At2g21620 ((thale cress) hypothetical protein) in Arabidopsis thaliana [AT2G21620]

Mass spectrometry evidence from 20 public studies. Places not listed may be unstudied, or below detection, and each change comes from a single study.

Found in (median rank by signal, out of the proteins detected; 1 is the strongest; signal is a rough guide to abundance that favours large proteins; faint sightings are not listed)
- root — #1100 of 7600 (3 studies, 720 to 1500)
- leaf epidermis — #800 of 3700 (1 study)
- seedling — #1200 of 4300 (9 studies, middle half 860 to 1400)
- shoot — #1600 of 6100 (2 studies, 1100 to 2000)
- leaf — #1100 of 2900 (6 studies, 520 to 1200)
- seedling (Arabidopsis thaliana with Actinacidiphila bryophytorum) — #1100 of 2400 (1 study)
- leaf epidermis (Arabidopsis thaliana with Fusarium graminearum) — #1400 of 3600 (1 study)
- seedling (Arabidopsis thaliana with Actinacidiphila cocklensis) — #1200 of 2400 (1 study)

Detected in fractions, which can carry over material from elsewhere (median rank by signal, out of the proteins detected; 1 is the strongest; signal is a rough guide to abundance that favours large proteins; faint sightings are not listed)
- hypocotyl, cytosol — #710 of 2900 (1 study)

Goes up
- leaves of hydroponically grown Arabidopsis thaliana plants carrying dexamethasone-inducible Agrobacterium ipt (DEX:IPT); cold (5 °C, 7 days) at low light vs 20 °C at standard light, both with dexamethasone: 2.5-fold
- Arabidopsis thaliana Col-0 plants; carbon starvation vs control with carbon: 1.7-fold (n=4)
- Arabidopsis thaliana Col-0 plants; nitrogen starvation vs control with nitrogen: 1.8-fold (n=4)
- Arabidopsis thaliana plants; carbon starvation vs control with carbon, in atg5 knockout: 2-fold (n=4)
- Arabidopsis thaliana plants; nitrogen starvation vs control with nitrogen, in atg5 knockout: 2-fold (n=4); this study has 4 more such comparisons

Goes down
- whole seedlings of Arabidopsis thaliana Col-0 grown 3 days in the dark; 72 h white light vs 0 h (etiolated): 1.7-fold (n=3)
- whole seedlings of Arabidopsis thaliana Col-0 grown 3 days in the dark; 96 h white light vs 0 h (etiolated): 1.9-fold (n=3)